Mus musculus Ap2m1 (AP-2 complex subunit mu) (entries 1 to 240 of 481)

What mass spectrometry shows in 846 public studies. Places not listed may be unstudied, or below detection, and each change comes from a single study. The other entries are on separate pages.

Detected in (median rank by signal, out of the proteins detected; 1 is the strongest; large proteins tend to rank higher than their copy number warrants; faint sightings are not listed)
* liver endothelial cells | rank 74 of 4100 (1 study)
* liver sinusoidal endothelial cells | rank 140 of 6500 (1 study)
* cultured hippocampal neurons | rank 120 of 4400 (1 study)
* hippocampal graft (Homo sapiens with Mus musculus) | rank 170 of 7600 (1 study)
* hippocampal neurons | rank 160 of 7300 (2 studies)
* prefrontal cortex | rank 170 of 5600 (4 studies, 43 to 200)
* thalamus | rank 160 of 5200 (2 studies, 140 to 180)
* motor cortex | rank 110 of 2100 (1 study)
* hippocampus | rank 160 of 4100 (47 studies, middle half 130 to 230)
* brain | rank 170 of 4400 (48 studies, middle half 140 to 240)
* brainstem | rank 190 of 5000 (2 studies, 110 to 260)
* striatum | rank 180 of 4700 (11 studies, middle half 150 to 240)
* medial prefrontal cortex | rank 140 of 2400 (1 study)
* hypothalamus | rank 170 of 3900 (9 studies, middle half 140 to 210)
* corpus callosum | rank 200 of 5100 (2 studies, 150 to 250)
* glomerular endothelial cells | rank 190 of 4000 (1 study)
* cerebral cortex | rank 210 of 4400 (16 studies, middle half 130 to 300)
* cerebral microvessels | rank 160 of 2300 (1 study)
* cortical astrocytes | rank 270 of 6500 (1 study)
* ventral tegmental area | rank 190 of 3200 (1 study)
* forebrain | rank 240 of 4700 (2 studies, 200 to 290)
* kidney glomerulus | rank 350 of 8800 (1 study)
* primary neurons | rank 260 of 5000 (2 studies, 170 to 360)
* olfactory bulb | rank 230 of 3600 (3 studies, 150 to 360)
* dentate gyrus | rank 240 of 3800 (2 studies, 130 to 340)
* cortical neurons | rank 270 of 4900 (9 studies, middle half 260 to 460)
* cerebellum | rank 240 of 3600 (11 studies, middle half 210 to 300)
* mixed forebrain culture | rank 230 of 3300 (1 study)
* thoracic aorta | rank 370 of 7900 (1 study)
* glomeruli | rank 420 of 9700 (1 study)
* tenocytes | rank 340 of 6200 (1 study)
* podocytes | rank 320 of 5500 (2 studies, 190 to 450)
* reticulocytes | rank 200 of 2000 (1 study)
* caudate putamen | rank 170 of 1500 (1 study)
* inhibitory forebrain neurons | rank 280 of 3800 (1 study)
* spinal cord stem cell cultures | rank 320 of 4900 (1 study)
* cortico-hippocampal neurons | rank 290 of 3800 (1 study)
* cortex | rank 240 of 2500 (5 studies, 77 to 1000)
* nucleus accumbens | rank 200 of 1700 (4 studies, 120 to 280)
* mesangial cells | rank 280 of 3500 (1 study)
* hepatoma cells | rank 450 of 8600 (1 study)
* spinal cord | rank 280 of 3300 (6 studies, 140 to 480)
* frontal cortex | rank 320 of 4200 (3 studies, 110 to 400)
* nucleus pulposus | rank 320 of 4300 (1 study)
* NSC-34 cells | rank 390 of 6300 (1 study)
* forebrain excitatory neurons | rank 350 of 4700 (1 study)
* preosteoclasts | rank 380 of 5600 (1 study)
* back skin dermis | rank 230 of 1900 (1 study)
* brain endothelial cells | rank 320 of 3700 (6 studies, 230 to 510)
* medial forebrain bundle | rank 210 of 1500 (1 study)
* ventral mesencephalon | rank 210 of 1500 (1 study)
* ear dermis | rank 260 of 2000 (1 study)
* neural retina | rank 460 of 6200 (2 studies, 300 to 630)
* retina | rank 370 of 3800 (14 studies, middle half 280 to 510)
* Purkinje cells | rank 310 of 2600 (1 study)
* B16 cells | rank 470 of 5600 (1 study)
* gonadal white adipocytes | rank 550 of 7600 (1 study)
* MEF cells | rank 450 of 5100 (1 study)
* midbrain | rank 460 of 5100 (1 study)
* TtT/GF cells | rank 290 of 2000 (1 study)
* spinal cord macrophages | rank 600 of 8400 (1 study)
* aortic root | rank 330 of 2400 (1 study)
* cultured microglia | rank 580 of 7000 (1 study)
* dorsal root ganglion macrophages | rank 300 of 1900 (1 study)
* kidney tubules | rank 540 of 6100 (2 studies, 520 to 560)
* fibroblasts | rank 560 of 6400 (2 studies, 390 to 730)
* hippocampal slice culture | rank 300 of 1800 (1 study)
* cardiac endothelial cells | rank 330 of 2100 (1 study)
* pericytes | rank 520 of 5000 (1 study)
* dorsal root ganglion | rank 660 of 7900 (3 studies, 620 to 680)
* macrophages | rank 560 of 5500 (2 studies, 460 to 650)
* glomerulus | rank 490 of 4200 (5 studies, 360 to 1800)
* lung | rank 530 of 5000 (21 studies, middle half 510 to 900)
* subcutaneous adipose tissue | rank 600 of 6200 (2 studies, 230 to 980)
* spermatocytes | rank 650 of 7000 (1 study)
* lens fiber cells | rank 370 of 2300 (1 study)
* Neuro-2a cells | rank 660 of 6900 (3 studies, 650 to 1600)
* lymph node fibroblastic reticular cells | rank 420 of 2800 (1 study)
* LLC cells | rank 600 of 5500 (1 study)
* peritoneal macrophages | rank 680 of 6800 (1 study)
* splenic red pulp macrophages | rank 660 of 6400 (1 study)
* cortical neurons (Mus musculus with West Nile virus) | rank 580 of 4800 (1 study)
* KP-1 cells | rank 500 of 3600 (1 study)
* alveolar macrophages | rank 530 of 4000 (1 study)
* calvarial osteoblasts | rank 590 of 4800 (1 study)
* hippocampal CA pyramidal cell layer | rank 520 of 3800 (1 study)
* paw skin | rank 710 of 6900 (2 studies, 570 to 850)
* kidney medullary cells | rank 560 of 4200 (1 study)
* bone marrow neutrophils | rank 550 of 4000 (3 studies, 500 to 1600)
* IMG microglial cells | rank 760 of 7700 (2 studies, 760 to 770)
* microglia | rank 650 of 5600 (10 studies, middle half 450 to 960)
* peritoneal exudate cells | rank 610 of 4700 (1 study)
* subcutaneous white adipose tissue | rank 700 of 6100 (3 studies, 670 to 820)
* neuroblastoma tumor | rank 810 of 8200 (2 studies, 740 to 880)
* embryonic cerebral cortex | rank 710 of 6200 (2 studies, 370 to 1000)
* embryo head | rank 780 of 7400 (1 study)
* AML12 cells | rank 580 of 4100 (3 studies, 390 to 580)
* sciatic nerve | rank 670 of 5500 (6 studies, 520 to 1200)
* circle of Willis | rank 570 of 4000 (1 study)
* colonic mucus | rank 360 of 1500 (1 study)
* somites | rank 810 of 7500 (1 study)
* muscle stem cells | rank 730 of 5900 (2 studies, 710 to 750)
* blood basophils | rank 580 of 3700 (1 study)
* anterior presomitic mesoderm | rank 830 of 7500 (1 study)
* visceral adipose tissue | rank 760 of 6300 (2 studies, 230 to 1300)
* skin fibroblasts | rank 710 of 5400 (1 study)
* NIH-3T3 cells | rank 670 of 4900 (7 studies, 510 to 1800)
* B16-F10 cells | rank 840 of 7400 (1 study)
* posterior presomitic mesoderm | rank 840 of 7400 (1 study)
* bone marrow-derived macrophages | rank 590 of 3600 (13 studies, middle half 440 to 660)
* calvaria | rank 660 of 4600 (1 study)
* bone marrow-derived dendritic cells (Mus musculus with Murine coronavirus) | rank 500 of 2600 (1 study)
* astrocytes | rank 820 of 6800 (2 studies, 590 to 1000)
* hepatocytes | rank 800 of 6600 (3 studies, 770 to 840)
* CLU177 cells | rank 640 of 4100 (1 study)
* N9 microglia | rank 800 of 6300 (1 study)
* Y1 cells | rank 590 of 3400 (1 study)
* neural progenitor cells | rank 690 of 4600 (2 studies, 640 to 740)
* spinal cord neural stem cells | rank 740 of 5400 (1 study)
* spleen | rank 840 of 6600 (11 studies, middle half 780 to 970)
* C2C12 cells | rank 890 of 7200 (1 study)
* late 1-cell embryo | rank 760 of 5200 (2 studies, 660 to 860)
* pulmonary artery smooth muscle cells | rank 490 of 2200 (1 study)
* MH22a cells | rank 840 of 6300 (1 study)
* GT1-7 cells | rank 650 of 3700 (1 study)
* aorta | rank 640 of 3600 (5 studies, 560 to 960)
* lens | rank 590 of 3100 (2 studies, 500 to 690)
* distal colon | rank 830 of 6000 (1 study)
* Th2 cells | rank 910 of 7200 (2 studies, 680 to 1100)
* pancreatic cancer organoids | rank 770 of 5100 (1 study)
* naive CD4+ T cells | rank 670 of 3800 (3 studies, 580 to 1400)
* MII oocytes | rank 780 of 5200 (3 studies, 600 to 1500)
* embryonic fibroblasts | rank 750 of 4800 (26 studies, middle half 590 to 910)
* cortical thymic epithelial cells | rank 590 of 2900 (1 study)
* pancreatic cancer cells | rank 920 of 7100 (1 study)
* cardiac outflow tract | rank 870 of 6200 (1 study)
* gonadal adipose tissue | rank 880 of 6400 (1 study)
* lung neutrophils | rank 700 of 4000 (2 studies, 550 to 850)
* bone marrow | rank 740 of 4400 (4 studies, 450 to 800)
* lung tumor | rank 780 of 5000 (2 studies, 340 to 1200)
* cardiomyocytes | rank 820 of 5500 (3 studies, 800 to 1200)
* J774A.1 cells | rank 860 of 5900 (1 study)
* ileum | rank 670 of 3600 (2 studies, 630 to 710)
* dentate gyrus granule cell layer | rank 690 of 3700 (1 study)
* bEnd.3 cells | rank 820 of 5300 (2 studies, 710 to 930)
* kidney | rank 780 of 4800 (28 studies, middle half 600 to 990)
* testis | rank 840 of 5500 (8 studies, middle half 720 to 1400)
* peripheral nerve | rank 610 of 2900 (1 study)
* late 2-cell embryo | rank 820 of 5200 (2 studies, 750 to 900)
* blastocyst | rank 750 of 4300 (4 studies, 420 to 1300)
* forearm bone | rank 910 of 6400 (1 study)
* mIMCD-3 cells | rank 820 of 5100 (2 studies, 800 to 830)
* neural stem cells | rank 730 of 4000 (3 studies, 520 to 1300)
* cortical cultures (Mus musculus with Human alphaherpesvirus 1) | rank 730 of 4100 (1 study)
* right atrium | rank 850 of 5500 (2 studies, 840 to 870)
* embryo | rank 840 of 5400 (2 studies, 830 to 860)
* proximal colon | rank 890 of 5900 (1 study)
* left atrium | rank 840 of 5300 (2 studies, 830 to 840)
* small intestine epithelium | rank 750 of 4200 (2 studies, 680 to 830)
* neocortex | rank 830 of 5100 (1 study)
* heart left ventricle | rank 760 of 4200 (5 studies, 420 to 1300)
* alveolar type 2 cells | rank 720 of 3700 (1 study)
* mast cells | rank 960 of 6600 (1 study)
* cancer-associated fibroblasts | rank 880 of 5500 (1 study)
* lung fibroblasts | rank 1000 of 7100 (1 study)
* lymph node T cells | rank 1000 of 7000 (1 study)
* thymus | rank 1100 of 7800 (3 studies, 710 to 1200)
* small intestine | rank 940 of 6000 (2 studies, 760 to 1100)
* bone marrow monocytes | rank 780 of 4100 (1 study)
* liver-recruited macrophages | rank 840 of 4600 (1 study)
* ovary | rank 1000 of 6900 (2 studies, 690 to 1400)
* lineage-negative bone marrow cells | rank 780 of 4000 (1 study)
* natural killer cells | rank 840 of 4600 (1 study)
* epididymal white adipose tissue | rank 860 of 4800 (5 studies, 750 to 890)
* cytotoxic T cells | rank 1000 of 6600 (5 studies, 900 to 1800)
* T cells | rank 980 of 6100 (3 studies, 940 to 1200)
* liver | rank 860 of 4800 (89 studies, middle half 750 to 1000)
* diaphragm | rank 980 of 6100 (1 study)
* spermatogonia | rank 970 of 5900 (2 studies, 930 to 1000)
* head | rank 950 of 5800 (1 study)
* bone marrow-derived macrophages (Mus musculus with Mycobacterium avium) | rank 580 of 2100 (1 study)
* RAW264.7 cells | rank 900 of 5100 (4 studies, 490 to 1200)
* activated B cells | rank 1100 of 7800 (2 studies, 980 to 1200)
* KPK cells | rank 770 of 3700 (1 study)
* gastruloids | rank 910 of 5000 (1 study)
* pancreatic islets | rank 970 of 5700 (6 studies, 410 to 1300)
* intestine | rank 1000 of 6000 (4 studies, 720 to 1600)
* peritoneal mast cells | rank 880 of 4700 (1 study)
* colon epithelium (Mus musculus with Citrobacter rodentium) | rank 1000 of 6300 (1 study)
* pelvis | rank 1000 of 6100 (1 study)
* small cell lung cancer cells | rank 980 of 5700 (1 study)
* stomach | rank 1100 of 7700 (3 studies, 890 to 1200)
* leukemia stem cells | rank 1000 of 6100 (2 studies, 670 to 1400)
* pluripotent stem cells | rank 1100 of 7000 (1 study)
* jejunum | rank 980 of 5400 (3 studies, 770 to 1500)
* blood progenitor cells | rank 1200 of 8300 (1 study)
* bone marrow-derived dendritic cells | rank 710 of 2900 (2 studies, 530 to 900)
* intestinal epithelial cells | rank 1200 of 7300 (1 study)
* suprachiasmatic nucleus | rank 540 of 1500 (1 study)
* spleen B cells | rank 1100 of 5900 (2 studies, 930 to 1200)
* right ventricle | rank 990 of 4900 (3 studies, 990 to 1300)
* Pfa1 cells | rank 900 of 4100 (1 study)
* superior mesenteric artery | rank 700 of 2400 (1 study)
* forepaw | rank 850 of 3500 (1 study)
* kidney (Mus musculus with Mouse kidney parvovirus) | rank 660 of 2100 (1 study)
* CD8+ T cells | rank 1200 of 6600 (13 studies, middle half 1100 to 1400)
* Hoxb8-derived macrophages | rank 970 of 4300 (1 study)
* granulosa cells | rank 840 of 3200 (1 study)
* femur | rank 1200 of 6200 (1 study)
* colon (Mus musculus with Citrobacter rodentium) | rank 1000 of 4700 (1 study)
* NCU10K cells | rank 900 of 3600 (1 study)
* iKras PDAC cells | rank 1100 of 5100 (1 study)
* muscle satellite cells | rank 780 of 2700 (1 study)
* ML-1 cells | rank 1300 of 7000 (1 study)
* embryonic stem cells | rank 1100 of 4900 (26 studies, middle half 870 to 1300)
* colon epithelial cells | rank 1000 of 4700 (5 studies, 760 to 1100)
* blood myeloid cells | rank 1200 of 6000 (1 study)
* large intestine | rank 1300 of 7300 (1 study)
* E0771 cells | rank 1200 of 6000 (1 study)
* adipose tissue | rank 1200 of 6500 (1 study)
* cortical cultures | rank 1000 of 4200 (1 study)
* morula | rank 890 of 3300 (3 studies, 640 to 2100)
* BMA3.1A7 cells | rank 1200 of 5500 (1 study)
* CD4+ T cells | rank 1300 of 7100 (7 studies, 780 to 1700)
* LM3 cells | rank 1200 of 5800 (1 study)
* gastric epithelial cells | rank 1100 of 4400 (1 study)
* γδT17 cells | rank 1200 of 6100 (1 study)
* MPC3 cells | rank 820 of 2500 (1 study)
* skin | rank 830 of 2600 (4 studies, 310 to 1100)
* MutuDC cells | rank 1300 of 6400 (1 study)
* reprogrammed hepatocytes | rank 1000 of 3800 (1 study)
* left ventricle | rank 1100 of 4800 (5 studies, 1000 to 1400)
* heart | rank 1100 of 4100 (27 studies, middle half 990 to 1400)
* colon | rank 970 of 3400 (11 studies, middle half 870 to 1000)
* C2C12 myotubes | rank 1000 of 3700 (4 studies, 500 to 1900)
* cerebrospinal fluid | rank 890 of 2800 (1 study)
* CGR8 cells | rank 1300 of 6000 (1 study)
* primary myoblasts | rank 1200 of 5000 (2 studies, 1100 to 1300)
* naive CD8+ T cells | rank 1200 of 4700 (2 studies, 1000 to 1300)
* intestinal organoids | rank 1200 of 4600 (3 studies, 620 to 1500)